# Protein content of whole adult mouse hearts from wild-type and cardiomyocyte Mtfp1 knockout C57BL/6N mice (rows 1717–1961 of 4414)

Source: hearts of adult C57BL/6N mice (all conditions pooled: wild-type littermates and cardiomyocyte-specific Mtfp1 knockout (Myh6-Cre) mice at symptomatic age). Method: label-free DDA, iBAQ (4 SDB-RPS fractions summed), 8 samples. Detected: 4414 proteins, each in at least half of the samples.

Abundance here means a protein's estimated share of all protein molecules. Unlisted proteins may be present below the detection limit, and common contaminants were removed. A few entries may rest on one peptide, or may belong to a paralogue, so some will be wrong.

| Symbol | Protein | Abundance (ppm) |
| --- | --- | --- |
| Ppm1b | Protein phosphatase 1B | 14 |
| Ganab | Neutral alpha-glucosidase AB | 14 |
| Ptcd3 | Small ribosomal subunit protein mS39 | 14 |
| Acad11 | Acyl-CoA dehydrogenase family member 11 | 14 |
| Grcc10 | Protein C10 | 14 |
| Dpp3 | Dipeptidyl peptidase 3 | 14 |
| Gpihbp1 | Glycosylphosphatidylinositol-anchored high density lipoprotein-binding protein 1 | 14 |
| Itih1 | Inter-alpha-trypsin inhibitor heavy chain H1 | 13 |
| Cse1l | Exportin-2 | 13 |
| Ubap2l | Ubiquitin-associated protein 2-like | 13 |
| Hsph1 | Heat shock protein 105 kDa | 13 |
| Tm9sf2 | Transmembrane 9 superfamily member 2 | 13 |
| Mrps5 | Small ribosomal subunit protein uS5m | 13 |
| Dpy30 | Protein dpy-30 homolog | 13 |
| Phyh | Phytanoyl-CoA dioxygenase, peroxisomal | 13 |
| C8g | Complement component C8 gamma chain | 13 |
| Mien1 | Migration and invasion enhancer 1 | 13 |
| Lgalsl | Galectin-related protein | 13 |
| Snx2 | Sorting nexin-2 | 13 |
| Igha | Ig alpha chain C region | 13 |
| Ddx17 | Probable ATP-dependent RNA helicase DDX17 | 13 |
| Lrg1 | Leucine-rich HEV glycoprotein | 13 |
| Ivns1abp | Influenza virus NS1A-binding protein homolog | 13 |
| Nrap | Nebulin-related-anchoring protein | 13 |
| Tomm7 | Mitochondrial import receptor subunit TOM7 homolog | 13 |
| Pakap | PALM2-AKAP2 fusion protein | 13 |
| Apex1 | DNA repair nuclease/redox regulator APEX1 | 13 |
| Nup85 | Nuclear pore complex protein Nup85 | 13 |
| Atp6v1e1 | V-type proton ATPase subunit E 1 | 13 |
| Eif4e3 | Eukaryotic translation initiation factor 4E type 3 | 13 |
| Bcap29 | B-cell receptor-associated protein 29 | 13 |
| Sarnp | SAP domain-containing ribonucleoprotein | 13 |
| Hdlbp | Vigilin | 13 |
| Eif3m | Eukaryotic translation initiation factor 3 subunit M | 13 |
| Ddx39b | Spliceosome RNA helicase Ddx39b | 13 |
| Capg | Macrophage-capping protein | 13 |
| Pcyt2 | Ethanolamine-phosphate cytidylyltransferase | 13 |
| Ppp1ca | Serine/threonine-protein phosphatase PP1-alpha catalytic subunit | 13 |
| Lias | Lipoyl synthase, mitochondrial | 13 |
| Rap1b | Ras-related protein Rap-1b | 13 |
| Map2k3 | Dual specificity mitogen-activated protein kinase kinase 3 | 13 |
| Hmgb2 | High mobility group protein B2 | 13 |
| Rrbp1 | Ribosome-binding protein 1 | 13 |
| Psmd5 | 26S proteasome non-ATPase regulatory subunit 5 | 13 |
| Tfg | TFG protein | 13 |
| Mff | Mitochondrial fission factor | 13 |
| Abcb10 | ATP-binding cassette sub-family B member 10, mitochondrial | 13 |
| Csnk2b | Casein kinase II subunit beta | 13 |
| Tax1bp3 | Tax1-binding protein 3 | 13 |
| Cav2 | Caveolin-2 | 13 |
| Fbln5 | Fibulin-5 | 13 |
| Tmx4 | Thioredoxin-related transmembrane protein 4 | 13 |
| Nap1l1 | Nucleosome assembly protein 1-like 1 | 13 |
| Galt | Galactose-1-phosphate uridylyltransferase | 13 |
| Preb | Guanine nucleotide-exchange factor SEC12 | 13 |
| Ppil1 | Peptidyl-prolyl cis-trans isomerase-like 1 | 13 |
| Timm22 | Mitochondrial import inner membrane translocase subunit Tim22 | 13 |
| Nars1 | Asparagine--tRNA ligase, cytoplasmic | 13 |
| Tiprl | TIP41-like protein | 13 |
| Lsm3 | U6 snRNA-associated Sm-like protein LSm3 | 12 |
| Sars1 | Serine--tRNA ligase, cytoplasmic | 12 |
| Lnpk | Endoplasmic reticulum junction formation protein lunapark | 12 |
| Vamp2 | Vesicle-associated membrane protein 2 | 12 |
| Supv3l1 | ATP-dependent RNA helicase SUPV3L1, mitochondrial | 12 |
| Phospho1 | Phosphoethanolamine/phosphocholine phosphatase | 12 |
| Pak2 | Serine/threonine-protein kinase PAK 2 | 12 |
| Chmp5 | Charged multivesicular body protein 5 | 12 |
| Emd | Emerin | 12 |
| Pfdn6 | Prefoldin subunit 6 | 12 |
| Pdcd6 | Programmed cell death protein 6 | 12 |
| Strn3 | Striatin-3 | 12 |
| Mipep | Mitochondrial intermediate peptidase | 12 |
| Mars2 | Methionine--tRNA ligase, mitochondrial | 12 |
| S100a8 | Protein S100-A8 | 12 |
| Scrn2 | Secernin-2 | 12 |
| Atp6v1c1 | V-type proton ATPase subunit C 1 | 12 |
| Nploc4 | Nuclear protein localization protein 4 homolog | 12 |
| Rabggta | Geranylgeranyl transferase type-2 subunit alpha | 12 |
| Cd200 | OX-2 membrane glycoprotein | 12 |
| Qrsl1 | Glutamyl-tRNA(Gln) amidotransferase subunit A, mitochondrial | 12 |
| Prodh | Proline dehydrogenase 1, mitochondrial | 12 |
| Eif4g1 | Eukaryotic translation initiation factor 4, gamma 1 | 12 |
| Dtna | Dystrobrevin alpha | 12 |
| Eif3a | Eukaryotic translation initiation factor 3 subunit A | 12 |
| Anp32b | Acidic leucine-rich nuclear phosphoprotein 32 family member B | 12 |
| Rad23a | UV excision repair protein RAD23 | 12 |
| Bloc1s5 | Biogenesis of lysosome-related organelles complex 1 subunit 5 | 12 |
| Mrpl28 | Large ribosomal subunit protein bL28m | 12 |
| Rwdd1 | RWD domain-containing protein 1 | 12 |
| Eif4b | Eukaryotic translation initiation factor 4B | 12 |
| Clpx | ATP-dependent clpX-like chaperone, mitochondrial | 12 |
| Itih4 | Inter alpha-trypsin inhibitor, heavy chain 4 | 12 |
| Hnrnpa3 | Heterogeneous nuclear ribonucleoprotein A3 | 12 |
| Rad52 | DNA repair protein RAD52 homolog | 12 |
| Trappc3 | Trafficking protein particle complex subunit 3 | 12 |
| Ndufaf8 | NADH dehydrogenase [ubiquinone] 1 alpha subcomplex assembly factor 8 | 12 |
| Glrx2 | Glutaredoxin-2, mitochondrial | 12 |
| Cd93 | Complement component C1q receptor | 12 |
| Syngr1 | Synaptogyrin-1 | 12 |
| Nt5c3b | 7-methylguanosine phosphate-specific 5'-nucleotidase | 12 |
| Aldh3a2 | Aldehyde dehydrogenase family 3 member A2 | 12 |
| Inhca | Inhibitor of carbonic anhydrase | 12 |
| Gmps | GMP synthase [glutamine-hydrolyzing] | 12 |
| Ldah | Lipid droplet-associated hydrolase | 12 |
| Ube2g1 | Ubiquitin-conjugating enzyme E2 G1 | 12 |
| C8a | Complement component C8 alpha chain | 12 |
| Fars2 | Phenylalanine--tRNA ligase, mitochondrial | 12 |
| Spcs2 | Signal peptidase complex subunit 2 | 12 |
| Hsdl1 | Inactive hydroxysteroid dehydrogenase-like protein 1 | 12 |
| Cpne3 | Copine-3 | 12 |
| Slc25a46 | Mitochondrial outer membrane protein SLC25A46 | 12 |
| Gpsm1 | G-protein-signaling modulator 1 | 12 |
| Edf1 | Endothelial differentiation-related factor 1 | 12 |
| Igbp1 | Immunoglobulin-binding protein 1 | 12 |
| Dynlt1 | Dynein light chain Tctex-type 1 | 12 |
| Cd34 | Hematopoietic progenitor cell antigen CD34 | 12 |
| Rhog | Rho-related GTP-binding protein RhoG | 12 |
| Pycr3 | Pyrroline-5-carboxylate reductase 3 | 12 |
| Eif3d | Eukaryotic translation initiation factor 3 subunit D | 11 |
| Ptpmt1 | Phosphatidylglycerophosphatase and protein-tyrosine phosphatase 1 | 11 |
| Surf1 | Surfeit locus protein 1 | 11 |
| Arpc1b | Actin-related protein 2/3 complex subunit 1B | 11 |
| Aldob | Fructose-bisphosphate aldolase B | 11 |
| Capn1 | Calpain-1 catalytic subunit | 11 |
| Thtpa | Thiamine-triphosphatase | 11 |
| Mrpl32 | Large ribosomal subunit protein bL32m | 11 |
| Snap23 | Synaptosomal-associated protein 23 | 11 |
| Stmn1 | Stathmin | 11 |
| Mrps11 | Small ribosomal subunit protein uS11m | 11 |
| Ppp6c | Serine/threonine-protein phosphatase 6 catalytic subunit | 11 |
| Trmt112 | Multifunctional methyltransferase subunit TRM112-like protein | 11 |
| Echdc1 | Ethylmalonyl-CoA decarboxylase | 11 |
| Copb1 | Coatomer subunit beta | 11 |
| Afm | Afamin | 11 |
| Pitpnb | Phosphatidylinositol transfer protein beta isoform | 11 |
| Ociad2 | OCIA domain-containing protein 2 | 11 |
| Slc25a31 | ADP/ATP translocase 4 | 11 |
| Nid1 | Nidogen-1 | 11 |
| Ahcyl1 | S-adenosylhomocysteine hydrolase-like protein 1 | 11 |
| Osbpl1a | Oxysterol-binding protein-related protein 1 | 11 |
| Tsg101 | Tumor susceptibility gene 101 protein | 11 |
| Ddx19a | ATP-dependent RNA helicase DDX19A | 11 |
| Htatip2 | Protein HTATIP2 | 11 |
| Nlrx1 | NLR family member X1 | 11 |
| Naprt | Nicotinate phosphoribosyltransferase | 11 |
| Mrpl38 | Large ribosomal subunit protein mL38 | 11 |
| Ctnnb1 | Catenin beta-1 | 11 |
| Atp1b3 | Sodium/potassium-transporting ATPase subunit beta-3 | 11 |
| Mrpl3 | Large ribosomal subunit protein uL3m | 11 |
| Mrps14 | Small ribosomal subunit protein uS14m | 11 |
| Uqcc3 | Ubiquinol-cytochrome-c reductase complex assembly factor 3 | 11 |
| Akr1b7 | Aldo-keto reductase family 1 member B7 | 11 |
| Speg | Striated muscle-specific serine/threonine-protein kinase | 11 |
| Clint1 | Clathrin interactor 1 | 11 |
| Eif4g2 | Eukaryotic translation initiation factor 4 gamma 2 | 11 |
| Snap29 | Synaptosomal-associated protein 29 | 11 |
| Map2k4 | Dual specificity mitogen-activated protein kinase kinase 4 | 11 |
| Cpq | Carboxypeptidase Q | 11 |
| Tomm40l | Mitochondrial import receptor subunit TOM40B | 11 |
| Fxr1 | RNA-binding protein FXR1 | 11 |
| Eif3e | Eukaryotic translation initiation factor 3 subunit E | 11 |
| Ndufaf7 | Protein arginine methyltransferase NDUFAF7, mitochondrial | 11 |
| Sra1 | Steroid receptor RNA activator 1 | 11 |
| Trip10 | Cdc42-interacting protein 4 | 11 |
| Glg1 | Golgi apparatus protein 1 | 11 |
| Sms | Spermine synthase | 11 |
| Cpn2 | Carboxypeptidase N subunit 2 | 11 |
| Copb2 | Coatomer subunit beta' | 11 |
| Eif1ax/Eif1a | Eukaryotic translation initiation factor 1A, X-chromosomal | 11 |
| Nudcd2 | NudC domain-containing protein 2 | 11 |
| Lamc1 | Laminin subunit gamma-1 | 11 |
| Nptn | Neuroplastin | 11 |
| Gstt1 | Glutathione S-transferase theta-1 | 11 |
| Gnpda1 | Glucosamine-6-phosphate deaminase 1 | 11 |
| Hacd1 | Very-long-chain (3R)-3-hydroxyacyl-CoA dehydratase | 11 |
| Cope | Coatomer subunit epsilon | 11 |
| Rida | 2-iminobutanoate/2-iminopropanoate deaminase | 11 |
| Rhot2 | Mitochondrial Rho GTPase 2 | 11 |
| Prune2 | Protein prune homolog 2 | 11 |
| Nppa | Natriuretic peptides A | 11 |
| Capza1 | F-actin-capping protein subunit alpha-1 | 11 |
| Entpd1 | Ectonucleoside triphosphate diphosphohydrolase 1 | 10 |
| Emc6 | ER membrane protein complex subunit 6 | 10 |
| Scarb2 | Lysosome membrane protein 2 | 10 |
| Sirt2 | NAD-dependent protein deacetylase sirtuin-2 | 10 |
| Ambp | Protein AMBP | 10 |
| Ccdc124 | Coiled-coil domain-containing protein 124 | 10 |
| Hspg2 | Basement membrane-specific heparan sulfate proteoglycan core protein | 10 |
| Ap2b1 | AP-2 complex subunit beta | 10 |
| Pcnp | PEST proteolytic signal-containing nuclear protein | 10 |
| Dctn5 | Dynactin subunit 5 | 10 |
| Mrps18c | Small ribosomal subunit protein bS18m | 10 |
| Mtm1 | Myotubularin | 10 |
| 4931406C07Rik | Ester hydrolase C11orf54 homolog | 10 |
| 1600014C10Rik | Protein C19orf12 homolog | 10 |
| Nme3 | Nucleoside diphosphate kinase 3 | 10 |
| Gsk3a | Glycogen synthase kinase-3 alpha | 10 |
| Gatc | Glutamyl-tRNA(Gln) amidotransferase subunit C, mitochondrial | 10 |
| Slc44a2 | Choline transporter-like protein 2 | 10 |
| Skic8 | Superkiller complex protein 8 | 10 |
| Serpina3n | Serine protease inhibitor A3N | 10 |
| Mat2b | Methionine adenosyltransferase 2 subunit beta | 10 |
| Git2 | ARF GTPase-activating protein GIT2 | 10 |
| Rhoc | Rho-related GTP-binding protein RhoC | 10 |
| Arl3 | ADP-ribosylation factor-like protein 3 | 10 |
| Emc2 | ER membrane protein complex subunit 2 | 10 |
| Samhd1 | Deoxynucleoside triphosphate triphosphohydrolase SAMHD1 | 10 |
| Gnaq | Guanine nucleotide-binding protein G(q) subunit alpha | 10 |
| Ppme1 | Protein phosphatase methylesterase 1 | 10 |
| Ssr1 | Translocon-associated protein subunit alpha | 10 |
| Dsp | Desmoplakin | 10 |
| Naa50 | N-alpha-acetyltransferase 50 | 10 |
| Pex11b | Peroxisomal membrane protein 11B | 9.9 |
| Epn1 | Epsin-1 | 9.8 |
| Hnmt | Histamine N-methyltransferase | 9.8 |
| Scamp1 | Secretory carrier-associated membrane protein 1 | 9.8 |
| Ehbp1l1 | EH domain-binding protein 1-like protein 1 | 9.8 |
| Pon3 | Serum paraoxonase/lactonase 3 | 9.8 |
| Pum1/Pum2 | Pumilio homolog 1 | 9.8 |
| Ralb | Ras-related protein Ral-B | 9.8 |
| Nmt1 | Glycylpeptide N-tetradecanoyltransferase 1 | 9.8 |
| Cnn3 | Calponin-3 | 9.8 |
| Adprh | ADP-ribosylhydrolase ARH1 | 9.7 |
| Sephs1 | Selenide, water dikinase 1 | 9.7 |
| Mtdh | Protein LYRIC | 9.7 |
| Ggact | Gamma-glutamylaminecyclotransferase | 9.7 |
| Snrpf | Small nuclear ribonucleoprotein F | 9.7 |
| Iah1 | Isoamyl acetate-hydrolyzing esterase 1 homolog | 9.6 |
| Uqcc4 | Ubiquinol-cytochrome c reductase complex assembly factor 4 | 9.6 |
| Rrad | GTP-binding protein RAD | 9.6 |
| Cul5 | Cullin-5 | 9.6 |
| Dtd1 | D-aminoacyl-tRNA deacylase 1 | 9.6 |
| Zc3h6 | Zinc finger CCCH domain-containing protein 6 | 9.6 |
| Ppcs | Phosphopantothenate--cysteine ligase | 9.6 |
| Tppp | Tubulin polymerization-promoting protein | 9.6 |
| Ucp3 | Putative mitochondrial transporter UCP3 | 9.6 |
| Arl1 | ADP-ribosylation factor-like protein 1 | 9.6 |
| M6pr | Cation-dependent mannose-6-phosphate receptor | 9.6 |
| Fbxo40 | F-box only protein 40 | 9.5 |
| Atl2 | Atlastin-2 | 9.5 |
| Yif1a | Protein YIF1A | 9.5 |
| Map7d1 | MAP7 domain-containing protein 1 | 9.5 |
| Stat3 | Signal transducer and activator of transcription 3 | 9.5 |
| Gm3839 | Glyceraldehyde-3-phosphate dehydrogenase | 9.5 |
| Mrps10 | Small ribosomal subunit protein uS10m | 9.5 |